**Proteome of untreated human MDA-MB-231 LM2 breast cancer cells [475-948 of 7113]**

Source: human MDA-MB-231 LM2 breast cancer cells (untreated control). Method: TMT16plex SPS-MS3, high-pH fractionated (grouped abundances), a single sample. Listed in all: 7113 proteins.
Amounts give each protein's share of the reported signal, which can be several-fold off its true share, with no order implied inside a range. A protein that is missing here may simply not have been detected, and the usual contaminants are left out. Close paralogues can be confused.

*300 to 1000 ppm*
{"gene name": "A0A384NPW1", "accession": "A0A384NPW1"}
{"gene name": "A0A384NQ35", "accession": "A0A384NQ35"}
{"gene name": "A0A384NY87", "accession": "A0A384NY87"}
{"gene name": "ACO1", "accession": "V9HWB7"}
{"gene name": "ACTR1A", "accession": "P61163"}
{"gene name": "ADK", "accession": "P55263"}
{"gene name": "ADNP", "accession": "Q9H2P0"}
{"gene name": "ADSS2", "accession": "P30520"}
{"gene name": "AFG2A", "accession": "Q8NB90"}
{"gene name": "AHCTF1", "accession": "Q8WYP5"}
{"gene name": "AIFM1", "accession": "O95831"}
{"gene name": "ALDH7A1", "accession": "P49419"}
{"gene name": "ALDH9A1", "accession": "P49189"}
{"gene name": "ANAPC1", "accession": "Q9H1A4"}
{"gene name": "ANKFY1", "accession": "Q9P2R3"}
{"gene name": "ANKRD28", "accession": "O15084"}
{"gene name": "AP3B1", "accession": "A8K586"}
{"gene name": "APEH", "accession": "A0A024R2U9"}
{"gene name": "AQR", "accession": "A0A024R9L1"}
{"gene name": "ARFGEF2", "accession": "Q9Y6D5"}
{"gene name": "ARHGAP29", "accession": "A0A2X0U4J5"}
{"gene name": "ARHGEF2", "accession": "V9GYM8"}
{"gene name": "ARPC2", "accession": "O15144"}
{"gene name": "ASCC3", "accession": "Q8N3C0"}
{"gene name": "ATP6V1C1", "accession": "P21283"}
{"gene name": "ATRX", "accession": "P46100"}
{"gene name": "BAG6", "accession": "P46379"}
{"gene name": "BCLAF1", "accession": "Q9NYF8"}
{"gene name": "BICD2", "accession": "Q8TD16"}
{"gene name": "BLOC1S5-TXNDC5", "accession": "Q86UY0"}
{"gene name": "BPTF", "accession": "Q12830"}
{"gene name": "BRD4", "accession": "O60885"}
{"gene name": "BZW1", "accession": "Q7L1Q6"}
{"gene name": "C14orf166", "accession": "Q549M8"}
{"gene name": "CALU", "accession": "Q6IAW5"}
{"gene name": "CAPN1", "accession": "P07384"}
{"gene name": "CAPNS1", "accession": "P04632"}
{"gene name": "CCAR2", "accession": "Q8N163"}
{"gene name": "CD2AP", "accession": "Q9Y5K6"}
{"gene name": "CDC5L", "accession": "B3KY60"}
{"gene name": "CDC73", "accession": "Q6P1J9"}
{"gene name": "CDK12", "accession": "Q9NYV4"}
{"gene name": "CEBPZ", "accession": "Q03701"}
{"gene name": "CEP250", "accession": "Q9BV73"}
{"gene name": "CHERP", "accession": "J3QK89"}
{"gene name": "CLUH", "accession": "O75153"}
{"gene name": "CORO1C", "accession": "B3KN06"}
{"gene name": "CSTF3", "accession": "Q12996"}
{"gene name": "CTNNBL1", "accession": "Q8WYA6"}
{"gene name": "CTNND1", "accession": "O60716"}
{"gene name": "CTR9", "accession": "Q6PD62"}
{"gene name": "DARS1", "accession": "P14868"}
{"gene name": "DDX19B", "accession": "Q9UMR2"}
{"gene name": "DDX27", "accession": "Q96GQ7"}
{"gene name": "DDX50", "accession": "Q9BQ39"}
{"gene name": "DHX30", "accession": "Q7L2E3"}
{"gene name": "DIAPH3", "accession": "Q9NSV4"}
{"gene name": "DIS3", "accession": "Q9Y2L1"}
{"gene name": "DOCK7", "accession": "Q96N67"}
{"gene name": "DPYD", "accession": "Q12882"}
{"gene name": "ECE1", "accession": "P42892"}
{"gene name": "EIF2A", "accession": "Q9BY44"}
{"gene name": "EIF2S1", "accession": "P05198"}
{"gene name": "EIF2S2", "accession": "Q6IBR8"}
{"gene name": "EIF3D", "accession": "O15371"}
{"gene name": "EIF3H", "accession": "B3KS98"}
{"gene name": "EIF3I", "accession": "Q5U0F4"}
{"gene name": "EIF3M", "accession": "Q7L2H7"}
{"gene name": "EIF4B", "accession": "E7EX17"}
{"gene name": "EPS15L1", "accession": "Q9UBC2"}
{"gene name": "ETF1", "accession": "P62495"}
{"gene name": "FARSB", "accession": "Q9NSD9"}
{"gene name": "FEN1", "accession": "Q6FHX6"}
{"gene name": "FERMT2", "accession": "A0A024R687"}
{"gene name": "FH", "accession": "P07954"}
{"gene name": "FKBP15", "accession": "A0A0A0MT60"}
{"gene name": "FLOT2", "accession": "A0A024QZ62"}
{"gene name": "FNBP1", "accession": "Q96RU3"}
{"gene name": "FXR1", "accession": "P51114"}
{"gene name": "GANAB", "accession": "Q14697"}
{"gene name": "GAPVD1", "accession": "A0A024R862"}
{"gene name": "GCC2", "accession": "Q8IWJ2"}
{"gene name": "GEMIN4", "accession": "I3L2C7"}
{"gene name": "GFPT1", "accession": "Q06210"}
{"gene name": "GLOD4", "accession": "Q9HC38"}
{"gene name": "GNL3", "accession": "Q9BVP2"}
{"gene name": "GOT1", "accession": "P17174"}
{"gene name": "GSTO1", "accession": "V9HWG9"}
{"gene name": "GSTP1", "accession": "V9HWE9"}
{"gene name": "GTF3C4", "accession": "Q9UKN8"}
{"gene name": "GTPBP4", "accession": "Q9BZE4"}
{"gene name": "HARS1", "accession": "P12081"}
{"gene name": "HBS1L", "accession": "D9YZV0"}
{"gene name": "HERC4", "accession": "Q5GLZ8"}
{"gene name": "HK2", "accession": "P52789"}
{"gene name": "HNRNPDL", "accession": "O14979"}
{"gene name": "HNRNPH3", "accession": "P31942"}
{"gene name": "HNRNPR", "accession": "O43390"}
{"gene name": "HNRNPUL1", "accession": "Q9BUJ2"}
{"gene name": "HSD17B4", "accession": "B2R659"}
{"gene name": "HTATSF1", "accession": "O43719"}
{"gene name": "IDE", "accession": "P14735"}
{"gene name": "IDH1", "accession": "O75874"}
{"gene name": "IFI16", "accession": "D3DUZ3"}
{"gene name": "INPPL1", "accession": "O15357"}
{"gene name": "IPO4", "accession": "Q8TEX9"}
{"gene name": "ITCH", "accession": "Q96J02"}
{"gene name": "ITGA2", "accession": "P17301"}
{"gene name": "ITGA3", "accession": "A0A140VJM0"}
{"gene name": "ITGAV", "accession": "A5YM53"}
{"gene name": "JMJD1C", "accession": "Q15652"}
{"gene name": "JUP", "accession": "A0A0S2Z487"}
{"gene name": "KHDRBS1", "accession": "Q07666"}
{"gene name": "KIF1BP", "accession": "A0A1B0GUA3"}
{"gene name": "KNTC1", "accession": "P50748"}
{"gene name": "LAP3", "accession": "P28838"}
{"gene name": "LCP1", "accession": "P13796"}
{"gene name": "LIG1", "accession": "P18858"}
{"gene name": "LIMA1", "accession": "Q9UHB6"}
{"gene name": "LMNB2", "accession": "Q03252"}
{"gene name": "LONP1", "accession": "B3KU28"}
{"gene name": "LRP1", "accession": "Q07954"}
{"gene name": "LRRFIP1", "accession": "Q32MZ4"}
{"gene name": "LUC7L2", "accession": "Q9Y383"}
{"gene name": "MAGED2", "accession": "Q9UNF1"}
{"gene name": "MDC1", "accession": "A0A1U9XBE0"}
{"gene name": "MDH1", "accession": "P40925"}
{"gene name": "MMS19", "accession": "Q96T76"}
{"gene name": "MTREX", "accession": "P42285"}
{"gene name": "MYCBP2", "accession": "O75592"}
{"gene name": "MYO18A", "accession": "Q92614"}
{"gene name": "NACA", "accession": "F8VZJ2"}
{"gene name": "NCAPG2", "accession": "Q86XI2"}
{"gene name": "NCKAP1", "accession": "Q9Y2A7"}
{"gene name": "NCOR1", "accession": "A0A024RD47"}
{"gene name": "NNT", "accession": "Q13423"}
{"gene name": "NOL8", "accession": "F5H101"}
{"gene name": "NOLC1", "accession": "A0A0A0MRM9"}
{"gene name": "NOMO2", "accession": "Q5JPE7"}
{"gene name": "NPEPPS", "accession": "E9PLK3"}
{"gene name": "NPLOC4", "accession": "Q8TAT6"}
{"gene name": "NRDC", "accession": "O43847"}
{"gene name": "NUDCD1", "accession": "Q96RS6"}
{"gene name": "NUP153", "accession": "A0A024QZW7"}
{"gene name": "NUP155", "accession": "A0A024R071"}
{"gene name": "NUP188", "accession": "Q5SRE5"}
{"gene name": "NXF1", "accession": "Q9UBU9"}
{"gene name": "OGA", "accession": "O60502"}
{"gene name": "OPA1", "accession": "E5KLM1"}
{"gene name": "OSBP", "accession": "P22059"}
{"gene name": "OSBPL3", "accession": "Q9H4L5"}
{"gene name": "OXSR1", "accession": "O95747"}
{"gene name": "PACSIN2", "accession": "Q9UNF0"}
{"gene name": "PAICS", "accession": "A0A024RD93"}
{"gene name": "PAPOLA", "accession": "P51003"}
{"gene name": "PAPSS1", "accession": "O43252"}
{"gene name": "PAPSS2", "accession": "Q5TB52"}
{"gene name": "PCBP1", "accession": "Q15365"}
{"gene name": "PCM1", "accession": "D3DSQ0"}
{"gene name": "PCNT", "accession": "O95613"}
{"gene name": "PDS5B", "accession": "Q9NTI5"}
{"gene name": "PFAS", "accession": "O15067"}
{"gene name": "PGD", "accession": "P52209"}
{"gene name": "PGM1", "accession": "P36871"}
{"gene name": "PGM2", "accession": "Q96G03"}
{"gene name": "PGM3", "accession": "O95394"}
{"gene name": "PHB2", "accession": "Q99623"}
{"gene name": "PHIP", "accession": "Q8WWQ0"}
{"gene name": "PI4KA", "accession": "P42356"}
{"gene name": "PKN2", "accession": "Q16513"}
{"gene name": "PLEKHA5", "accession": "Q9HAU0"}
{"gene name": "PLXNB2", "accession": "O15031"}
{"gene name": "PNN", "accession": "Q9H307"}
{"gene name": "PNP", "accession": "Q8N7G1"}
{"gene name": "POLR1A", "accession": "B7ZKR9"}
{"gene name": "POLR2B", "accession": "C9J2Y9"}
{"gene name": "PPFIA1", "accession": "Q13136"}
{"gene name": "PPFIBP1", "accession": "Q86W92"}
{"gene name": "PPID", "accession": "E5KN59"}
{"gene name": "PPL", "accession": "O60437"}
{"gene name": "PPM1G", "accession": "O15355"}
{"gene name": "PPP1CA", "accession": "P62136"}
{"gene name": "PPP1R10", "accession": "Q96QC0"}
{"gene name": "PREP", "accession": "P48147"}
{"gene name": "PRKCA", "accession": "P17252"}
{"gene name": "PRMT1", "accession": "E9PKG1"}
{"gene name": "PRMT5", "accession": "B2RDD7"}
{"gene name": "PRPF40A", "accession": "O75400"}
{"gene name": "PRPF4B", "accession": "A0A024QZY5"}
{"gene name": "PSMA1", "accession": "P25786"}
{"gene name": "PSMA4", "accession": "P25789"}
{"gene name": "PSMC4", "accession": "A8K2M0"}
{"gene name": "PSMC5", "accession": "A0A140VJS3"}
{"gene name": "PSME2", "accession": "Q2TNB3"}
{"gene name": "PSME3", "accession": "V9HWJ8"}
{"gene name": "PTPN1", "accession": "A8K3M3"}
{"gene name": "PTPN11", "accession": "Q06124"}
{"gene name": "PUF60", "accession": "A0A0J9YVP6"}
{"gene name": "RAB3GAP1", "accession": "B9A6J2"}
{"gene name": "RABGAP1", "accession": "Q9Y3P9"}
{"gene name": "RANBP6", "accession": "O60518"}
{"gene name": "RBM12", "accession": "Q9NTZ6"}
{"gene name": "RBM14", "accession": "A0A0S2Z4Z0"}
{"gene name": "RBM27", "accession": "Q9P2N5"}
{"gene name": "RCC2", "accession": "A0A024RAC5"}
{"gene name": "RIF1", "accession": "Q5UIP0"}
{"gene name": "RNMT", "accession": "O43148"}
{"gene name": "RPA1", "accession": "P27694"}
{"gene name": "RPAP3", "accession": "Q9H6T3"}
{"gene name": "RPL10A", "accession": "P62906"}
{"gene name": "RPL11", "accession": "Q5VVC8"}
{"gene name": "RPL23", "accession": "P62829"}
{"gene name": "RPL32", "accession": "D3YTB1"}
{"gene name": "RPL5", "accession": "P46777"}
{"gene name": "RPL9", "accession": "P32969"}
{"gene name": "RPRD2", "accession": "Q5VT52"}
{"gene name": "RPS10", "accession": "P46783"}
{"gene name": "RPS15", "accession": "P62841"}
{"gene name": "RPS18", "accession": "P62269"}
{"gene name": "RPS19", "accession": "P39019"}
{"gene name": "RPS2", "accession": "P15880"}
{"gene name": "RPS6KA1", "accession": "Q15418"}
{"gene name": "RSF1", "accession": "Q96T23"}
{"gene name": "RTN4", "accession": "Q9NQC3"}
{"gene name": "RUVBL1", "accession": "B5BUB1"}
{"gene name": "S100A6", "accession": "P06703"}
{"gene name": "SAFB", "accession": "Q15424"}
{"gene name": "SAFB2", "accession": "Q14151"}
{"gene name": "SAMHD1", "accession": "Q9Y3Z3"}
{"gene name": "SAR1A", "accession": "Q9NR31"}
{"gene name": "SART1", "accession": "O43290"}
{"gene name": "SART3", "accession": "Q15020"}
{"gene name": "SCYL2", "accession": "Q6P3W7"}
{"gene name": "SEC16A", "accession": "O15027"}
{"gene name": "SEC23A", "accession": "Q15436"}
{"gene name": "SEC24C", "accession": "P53992"}
{"gene name": "SEPT11", "accession": "D6RER5"}
{"gene name": "SERBP1", "accession": "Q8NC51"}
{"gene name": "SET", "accession": "B2RCX0"}
{"gene name": "SF3A3", "accession": "B3KY12"}
{"gene name": "SH3KBP1", "accession": "Q96B97"}
{"gene name": "SLC25A24", "accession": "Q6NUK1"}
{"gene name": "SLC3A2", "accession": "F5GZS6"}
{"gene name": "SMARCA1", "accession": "Q86UA8"}
{"gene name": "SMARCA4", "accession": "A0A2R8Y7S2"}
{"gene name": "SNRNP70", "accession": "A0A024QZD5"}
{"gene name": "SON", "accession": "P18583"}
{"gene name": "SRP54", "accession": "P61011"}
{"gene name": "SRPRA", "accession": "P08240"}
{"gene name": "SRRT", "accession": "Q9BXP5"}
{"gene name": "SSRP1", "accession": "Q08945"}
{"gene name": "STAM2", "accession": "O75886"}
{"gene name": "STAT1", "accession": "P42224"}
{"gene name": "STAT3", "accession": "P40763"}
{"gene name": "STAU1", "accession": "O95793"}
{"gene name": "SUPT5H", "accession": "O00267"}
{"gene name": "SWAP70", "accession": "Q9UH65"}
{"gene name": "SYNJ2", "accession": "O15056"}
{"gene name": "SYNM", "accession": "O15061"}
{"gene name": "TASOR", "accession": "Q9UK61"}
{"gene name": "TBC1D15", "accession": "Q8TC07"}
{"gene name": "TBCE", "accession": "Q15813"}
{"gene name": "TES", "accession": "Q9UGI8"}
{"gene name": "TJP1", "accession": "G3V1L9"}
{"gene name": "TNPO3", "accession": "Q9Y5L0"}
{"gene name": "TPM3", "accession": "A0A0S2Z4I4"}
{"gene name": "TRIM25", "accession": "Q14258"}
{"gene name": "TRIO", "accession": "O75962"}
{"gene name": "TRIP10", "accession": "Q15642"}
{"gene name": "TRIP12", "accession": "Q14669"}
{"gene name": "TRRAP", "accession": "F2Z2U4"}
{"gene name": "TUBGCP2", "accession": "Q9BSJ2"}
{"gene name": "TXNRD1", "accession": "B7Z2S5"}
{"gene name": "U2SURP", "accession": "O15042"}
{"gene name": "UAP1", "accession": "Q16222"}
{"gene name": "UBE2O", "accession": "Q9C0C9"}
{"gene name": "UFL1", "accession": "O94874"}
{"gene name": "UHRF1", "accession": "Q96T88"}
{"gene name": "UMPS", "accession": "A8K5J1"}
{"gene name": "UNC13D", "accession": "Q70J99"}
{"gene name": "UPF1", "accession": "A0A024R7L8"}
{"gene name": "URB1", "accession": "O60287"}
{"gene name": "USO1", "accession": "O60763"}
{"gene name": "USP15", "accession": "Q9Y4E8"}
{"gene name": "USP5", "accession": "P45974"}
{"gene name": "VCPIP1", "accession": "Q96JH7"}
{"gene name": "VPS35", "accession": "Q96QK1"}
{"gene name": "WAPAL", "accession": "B2RTX8"}
{"gene name": "WARS1", "accession": "P23381"}
{"gene name": "WDR3", "accession": "Q9UNX4"}
{"gene name": "XPO7", "accession": "E7ESC6"}
{"gene name": "ZC3H18", "accession": "B4DTK7"}
{"gene name": "ZC3HAV1", "accession": "C9J6P4"}
{"gene name": "ZFR", "accession": "B2RNR6"}
{"gene name": "ZNF185", "accession": "O15231"}

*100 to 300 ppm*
{"gene": "A0A384MTY2", "accession": "A0A384MTY2"}
{"gene": "A0A384NPU5", "accession": "A0A384NPU5"}
{"gene": "ABCC1", "accession": "P33527"}
{"gene": "AGPS", "accession": "O00116"}
{"gene": "ANLN", "accession": "A0A024RA49"}
{"gene": "ANP32E", "accession": "Q9BTT0"}
{"gene": "ANXA11", "accession": "P50995"}
{"gene": "ANXA3", "accession": "P12429"}
{"gene": "AP1B1", "accession": "Q10567"}
{"gene": "AP1G1", "accession": "B3KXW5"}
{"gene": "AP2A2", "accession": "O94973"}
{"gene": "AP3M1", "accession": "Q9Y2T2"}
{"gene": "API5", "accession": "Q9BZZ5"}
{"gene": "ARAP1", "accession": "Q96P48"}
{"gene": "ARHGAP17", "accession": "Q68EM7"}
{"gene": "ARHGDIB", "accession": "P52566"}
{"gene": "ARHGEF1", "accession": "A0A024R0R1"}
{"gene": "ASH2L", "accession": "Q9UBL3"}
{"gene": "ATAD2", "accession": "A0A024R9G7"}
{"gene": "ATM", "accession": "Q13315"}
{"gene": "BAG2", "accession": "O95816"}
{"gene": "BAG3", "accession": "O95817"}
{"gene": "CAPZA1", "accession": "P52907"}
{"gene": "CAPZB", "accession": "B2R7T8"}
{"gene": "CCDC88A", "accession": "Q3V6T2"}
{"gene": "CENPE", "accession": "Q02224"}
{"gene": "CHD1", "accession": "O14646"}
{"gene": "CNDP2", "accession": "Q96KP4"}
{"gene": "COLGALT1", "accession": "Q8NBJ5"}
{"gene": "COPS2", "accession": "P61201"}
{"gene": "COPS4", "accession": "Q9BT78"}
{"gene": "CORO7", "accession": "P57737"}
{"gene": "CRYBG1", "accession": "Q9Y4K1"}
{"gene": "DBN1", "accession": "A0A2Z6ATB6"}
{"gene": "DCTN2", "accession": "A0A384MDU9"}
{"gene": "DDAH1", "accession": "O94760"}
{"gene": "DDX18", "accession": "A0A024RAH8"}
{"gene": "DDX23", "accession": "A0A024R0Z3"}
{"gene": "DDX24", "accession": "Q9GZR7"}
{"gene": "DHX36", "accession": "Q9H2U1"}
{"gene": "DHX8", "accession": "Q86YB2"}
{"gene": "DIAPH2", "accession": "B7ZLJ0"}
{"gene": "DLGAP5", "accession": "Q15398"}
{"gene": "DNAJA1", "accession": "P31689"}
{"gene": "DNAJA2", "accession": "O60884"}
{"gene": "DNAJC3", "accession": "Q13217"}
{"gene": "DNAJC7", "accession": "Q99615"}
{"gene": "DYNC1LI2", "accession": "O43237"}
{"gene": "EHD2", "accession": "A0A024R0S6"}
{"gene": "ELAVL1", "accession": "Q15717"}
{"gene": "EMC1", "accession": "Q8N766"}
{"gene": "ENO2", "accession": "Q6FHV6"}
{"gene": "FAM114A1", "accession": "Q8IWE2"}
{"gene": "FARP1", "accession": "A0A2X0TVY0"}
{"gene": "FYCO1", "accession": "Q9BQS8"}
{"gene": "G3BP1", "accession": "Q5U0Q1"}
{"gene": "GALNT2", "accession": "Q10471"}
{"gene": "GALNT7", "accession": "Q86SF2"}
{"gene": "GLRX3", "accession": "O76003"}
{"gene": "GNAI2", "accession": "P04899"}
{"gene": "GNE", "accession": "Q6QNY5"}
{"gene": "H1-2", "accession": "P16403"}
{"gene": "H2AX", "accession": "P16104"}
{"gene": "HADHA", "accession": "H0YFD6"}
{"gene": "HDAC2", "accession": "Q92769"}
{"gene": "HERC2", "accession": "O95714"}
{"gene": "HIP1R", "accession": "O75146"}
{"gene": "HMGB1", "accession": "A0A024RDR0"}
{"gene": "HOOK3", "accession": "Q86VS8"}
{"gene": "ILK", "accession": "A0A0A0MTH3"}
{"gene": "ILKAP", "accession": "Q9H0C8"}
{"gene": "IMMT", "accession": "Q16891"}
{"gene": "KDM1A", "accession": "O60341"}
{"gene": "KDM3B", "accession": "Q7LBC6"}
{"gene": "KIF11", "accession": "P52732"}
{"gene": "KIF23", "accession": "Q02241"}
{"gene": "LUC7L3", "accession": "A8K3C5"}
{"gene": "MAPRE1", "accession": "Q15691"}
{"gene": "MAT2A", "accession": "P31153"}
{"gene": "MDH2", "accession": "Q6FHZ0"}
{"gene": "METAP2", "accession": "A0A140VJE3"}
{"gene": "MTDH", "accession": "A0A024R9D2"}
{"gene": "MYEF2", "accession": "A0A0A0MQW0"}
{"gene": "NAT10", "accession": "Q9H0A0"}
{"gene": "NCAPD3", "accession": "P42695"}
{"gene": "NCAPH", "accession": "Q15003"}
{"gene": "NDC80", "accession": "O14777"}
{"gene": "NHERF1", "accession": "O14745"}
{"gene": "NOP2", "accession": "P46087"}
{"gene": "NOP56", "accession": "O00567"}
{"gene": "NUP160", "accession": "Q12769"}
{"gene": "NUP50", "accession": "A0A024R4X7"}
{"gene": "NUP54", "accession": "Q7Z3B4"}
{"gene": "OGT", "accession": "O15294"}
{"gene": "OPTN", "accession": "Q96CV9"}
{"gene": "PALM2-AKAP2", "accession": "A0A024R152"}
{"gene": "PARK7", "accession": "V9HWC2"}
{"gene": "PBRM1", "accession": "Q86U86"}
{"gene": "PFKL", "accession": "P17858"}
{"gene": "PI4K2A", "accession": "Q9BTU6"}
{"gene": "PIK3C3", "accession": "A0A1W2PS05"}
{"gene": "PLOD1", "accession": "A0A024R4H0"}
{"gene": "PLRG1", "accession": "O43660"}
{"gene": "PLS1", "accession": "Q14651"}
{"gene": "POGZ", "accession": "Q7Z3K3"}
{"gene": "POLD1", "accession": "M0R2B7"}
{"gene": "PPIP5K2", "accession": "O43314"}
{"gene": "PPP2R2A", "accession": "A0A140VJT0"}
{"gene": "PRKAR2A", "accession": "P13861"}
{"gene": "PRPF19", "accession": "Q9UMS4"}
{"gene": "PRPF31", "accession": "E7EVX8"}
{"gene": "PSMA3", "accession": "P25788"}
{"gene": "PSMA6", "accession": "A0A140VK44"}
{"gene": "PSMB2", "accession": "P49721"}
{"gene": "PSMB4", "accession": "A0A140VK46"}
{"gene": "PSMD3", "accession": "O43242"}
{"gene": "PSMD6", "accession": "Q15008"}
{"gene": "PTGES3", "accession": "Q15185"}
{"gene": "PTPN14", "accession": "Q15678"}
{"gene": "PUM1", "accession": "Q5T1Z8"}
{"gene": "PUM3", "accession": "Q15397"}
{"gene": "RAB10", "accession": "P61026"}
{"gene": "RAD21", "accession": "O60216"}
{"gene": "RAPH1", "accession": "Q70E73"}
{"gene": "REXO2", "accession": "Q9Y3B8"}
{"gene": "RIC8A", "accession": "Q9NPQ8"}
{"gene": "RICTOR", "accession": "Q6R327"}
{"gene": "RNF40", "accession": "A0A0S2Z537"}
{"gene": "RNPEP", "accession": "Q9H4A4"}
{"gene": "ROCK1", "accession": "D9ZGF8"}
{"gene": "RPL23A", "accession": "P62750"}
{"gene": "RPN2", "accession": "P04844"}
{"gene": "RPS12", "accession": "P25398"}
{"gene": "RPS16", "accession": "P62249"}
{"gene": "RPS25", "accession": "P62851"}
{"gene": "RPS6", "accession": "A2A3R6"}
{"gene": "RPS7", "accession": "P62081"}
{"gene": "RPS8", "accession": "Q5JR94"}
{"gene": "RTCA", "accession": "O00442"}
{"gene": "RTF1", "accession": "Q92541"}
{"gene": "RUVBL2", "accession": "Q9Y230"}
{"gene": "SACM1L", "accession": "Q9NTJ5"}
{"gene": "SBDS", "accession": "A0A0S2Z5I7"}
{"gene": "SCAF11", "accession": "Q99590"}
{"gene": "SEC23IP", "accession": "Q9Y6Y8"}
{"gene": "SEPTIN2", "accession": "Q15019"}
{"gene": "SERPINB1", "accession": "P30740"}
{"gene": "SLC1A5", "accession": "Q15758"}
{"gene": "SMARCC1", "accession": "Q58EY4"}
{"gene": "SNRPD2", "accession": "P62316"}
{"gene": "SNX2", "accession": "O60749"}
{"gene": "SRPK1", "accession": "A8K8B2"}
{"gene": "STK10", "accession": "O94804"}
{"gene": "STMN1", "accession": "A0A140VJW2"}
{"gene": "STRAP", "accession": "Q9Y3F4"}
{"gene": "SUGT1", "accession": "Q9Y2Z0"}
{"gene": "TBCD", "accession": "J3KR97"}
{"gene": "THRAP3", "accession": "Q9Y2W1"}
{"gene": "TMED10", "accession": "P49755"}
{"gene": "TOMM70", "accession": "O94826"}
{"gene": "TOR1AIP1", "accession": "Q5JTV8"}
{"gene": "TPD52L2", "accession": "O43399"}
{"gene": "TUFM", "accession": "A0A384ME17"}
{"gene": "TWF1", "accession": "Q12792"}
{"gene": "TXLNA", "accession": "P40222"}
{"gene": "U2AF2", "accession": "P26368"}
{"gene": "UBE3C", "accession": "Q15386"}
{"gene": "USP39", "accession": "Q53GS9"}
{"gene": "USP47", "accession": "Q96K76"}
{"gene": "UTP14A", "accession": "Q9BVJ6"}
{"gene": "VDAC2", "accession": "P45880"}
{"gene": "VPS26A", "accession": "O75436"}
{"gene": "WDR11", "accession": "Q9BZH6"}
{"gene": "WDR44", "accession": "Q5JSH3"}
{"gene": "WDR5", "accession": "P61964"}
{"gene": "XPNPEP1", "accession": "Q9NQW7"}
{"gene": "YBX1", "accession": "P67809"}
{"gene": "YWHAG", "accession": "P61981"}
{"gene": "ZMYND8", "accession": "Q9ULU4"}